## DG 30:1

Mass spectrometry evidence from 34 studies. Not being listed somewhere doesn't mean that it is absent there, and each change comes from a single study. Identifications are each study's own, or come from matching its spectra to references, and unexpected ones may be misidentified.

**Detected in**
- blood plasma (Homo sapiens) | 6 studies
- liver (Mus musculus) | 4 studies
- blood serum (Homo sapiens) | 3 studies
- head (Drosophila melanogaster) | 2 studies
- Huh-7 Lok cells (Homo sapiens) | 2 studies
- subcutaneous adipose tissue (Homo sapiens) | 2 studies
- sciatic nerve (Mus musculus) | 2 studies
- eggs (Aedes albopictus) | 1 study
- Huh7 cells (Homo sapiens) | 1 study
- GSC 8-11 cells (Homo sapiens) | 1 study
- skeletal muscle (Homo sapiens) | 1 study
- muscle (Homo sapiens) | 1 study
- liver (Homo sapiens) | 1 study
- visceral adipose tissue (Homo sapiens) | 1 study
- jejunum lumen (Homo sapiens) | 1 study
- hepatocytes (Homo sapiens) | 1 study
- dorsal root ganglion (Mus musculus) | 1 study
- blood plasma (Mus musculus) | 1 study
- macrophages (Mus musculus) | 1 study
- epididymal adipose tissue (Mus musculus) | 1 study
- kidney (Mus musculus) | 1 study
- ear skin (Mus musculus) | 1 study
- feces (Mus musculus) | 1 study
- blood plasma (Rattus norvegicus) | 1 study
- supraspinatus muscle (Rattus norvegicus) | 1 study
- distal colon (Rattus norvegicus) | 1 study
- colon (Rattus norvegicus) | 1 study
- intestinal neoplasm (Rattus norvegicus) | 1 study

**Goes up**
- diet reversal to 10% fat vs continued high-fat diet, both with streptozotocin, at 24 weeks [dorsal root ganglia of male C57BL/6 mice]: 3.2x (n=10)

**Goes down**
- 6 months vs baseline on the Ornish diet [plasma of obese postmenopausal breast cancer survivors on the Ornish diet weight-loss program]: 3.3x (n=10)
- 1 month vs baseline on the South Beach diet [plasma of obese postmenopausal breast cancer survivors on the South Beach diet weight-loss program]: 2x (n=10)
- high-fat diet vs control diet, at 16 weeks [dorsal root ganglia of male C57BL/6 mice]: 2.2x (n=10)
- high-fat diet vs control diet, at 24 weeks [dorsal root ganglia of male C57BL/6 mice]: 2x (n=10)
- Spade vs wild type at 10 weeks [ear skin of mice at 10 weeks of age]: 1.7x (n=3)